Canis lupus YWHAZ (14_3_3 domain-containing protein) [F1PBL1]

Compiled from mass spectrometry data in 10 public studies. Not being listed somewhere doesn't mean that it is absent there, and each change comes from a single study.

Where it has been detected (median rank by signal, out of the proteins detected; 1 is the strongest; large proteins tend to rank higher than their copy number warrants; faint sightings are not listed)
endothelial colony-forming cells [rank 61 of 7200 (1 study)]
MDCK cells (Canis lupus familiaris with Influenza A virus) [rank 98 of 1300 (1 study)]
mammary gland stroma [rank 34 of 160 (1 study)]
SI-6 cells (Canis lupus familiaris with Influenza A virus) [rank 110 of 1300 (1 study)]
cerebrospinal fluid [rank 300 of 1000 (1 study)]
mammary tumor [rank 750 of 2000 (1 study)]

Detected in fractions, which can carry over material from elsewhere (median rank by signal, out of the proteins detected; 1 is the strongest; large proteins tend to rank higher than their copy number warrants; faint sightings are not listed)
MDCK cells, extracellular vesicles [rank 37 of 680 (2 studies, 35 to 39)]
adipose-derived mesenchymal stem cells, culture medium [rank 62 of 580 (2 studies, 42 to 83)]
dog uterine stromal cells, extracellular vesicles [rank 150 of 2200 (1 study)]
cerebrospinal fluid, extracellular vesicles [rank 190 of 1300 (1 study)]

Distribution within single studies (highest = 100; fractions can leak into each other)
fractions of cerebrospinal fluid: extracellular vesicles 100, whole 29, depleted of abundant proteins 22, SEC fraction 5 12, down to SEC fraction 4 10

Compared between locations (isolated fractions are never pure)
SEC fraction 3 (EV-enriched) vs intact CSF [pooled cerebrospinal fluid from dogs]: 3× higher (n=3)
SEC fraction 3 vs SEC fraction 4 [pooled cerebrospinal fluid from dogs]: 6.7× higher (n=3)
SEC fraction 3 vs SEC fraction 5 [pooled cerebrospinal fluid from dogs]: 6.7× higher (n=3)